dock (SH2/SH3 adapter protein dreadlocks), Drosophila melanogaster

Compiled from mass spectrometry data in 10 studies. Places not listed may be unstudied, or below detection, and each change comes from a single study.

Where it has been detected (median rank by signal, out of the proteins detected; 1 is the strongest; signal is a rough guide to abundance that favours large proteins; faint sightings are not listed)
* testis [rank 1800 of 5700 (1 study)]
* head [rank 2200 of 4600 (4 studies, 550 to 2700)]
* S2R+ cells [rank 2800 of 4200 (1 study)]
* prepupa [rank 3600 of 6900 (1 study)]
* larva [rank 3300 of 5000 (1 study)]

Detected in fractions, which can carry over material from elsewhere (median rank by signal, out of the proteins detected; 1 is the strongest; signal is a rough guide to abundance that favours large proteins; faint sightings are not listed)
* L2-4 cells, chromatin [rank 780 of 3400 (1 study)]

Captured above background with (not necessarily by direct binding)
* formaldehyde crosslinked vs non-crosslinked — oligo-dT polyA+ RNA pull-downs from Drosophila S2 cells — quantified only in FA (n=3)
* detour:GFP pull-down vs GFP alone — anti-GFP pull-downs from Drosophila S2 cells vs anti-GFP pull-downs from Drosophila S2 cells expressing GFP — quantified only in detour:GFP (n=3)